## NID1, Nidogen-1, Macaca mulatta [F7DF16]

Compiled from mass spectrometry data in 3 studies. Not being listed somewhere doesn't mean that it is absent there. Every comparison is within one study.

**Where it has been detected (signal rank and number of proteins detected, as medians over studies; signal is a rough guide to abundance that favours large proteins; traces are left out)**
fallopian tube: rank 140 of 6400 (1 study)
lung: rank 160 of 6200 (1 study)
femoral artery: rank 160 of 3500 (1 study)
femoral vein: rank 200 of 3300 (1 study)
cecum: rank 300 of 6500 (1 study)
pituitary gland: rank 350 of 7200 (1 study)
cerebrospinal fluid: rank 120 of 750 (1 study)
carotid artery: rank 300 of 4500 (1 study)
thyroid gland: rank 340 of 5000 (1 study)
heart: rank 290 of 3300 (1 study)
stomach: rank 460 of 6600 (1 study)
ileocecum: rank 430 of 5300 (1 study)
ovary: rank 470 of 4400 (1 study)
kidney: rank 570 of 5900 (1 study)
aortic arch: rank 540 of 4800 (1 study)
facial skin: rank 490 of 3400 (1 study)
duodenum: rank 650 of 5900 (1 study)
pancreas: rank 640 of 5300 (1 study)
adrenal gland: rank 810 of 7100 (1 study)
skeletal muscle: rank 510 of 2000 (1 study)
thymus: rank 1100 of 6800 (1 study)
hippocampus: rank 1900 of 5800 (1 study)
frontal pole: rank 2000 of 6000 (1 study)
supramarginal gyrus: rank 2300 of 6200 (1 study)
superior temporal gyrus: rank 2300 of 6000 (1 study)
hypothalamus: rank 2400 of 6100 (1 study)
liver: rank 2200 of 4900 (1 study)
spleen: rank 2800 of 6400 (1 study)

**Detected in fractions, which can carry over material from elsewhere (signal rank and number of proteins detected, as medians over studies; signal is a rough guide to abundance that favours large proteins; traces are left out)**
amniotic fluid, depleted of abundant proteins: rank 170 of 1300 (1 study)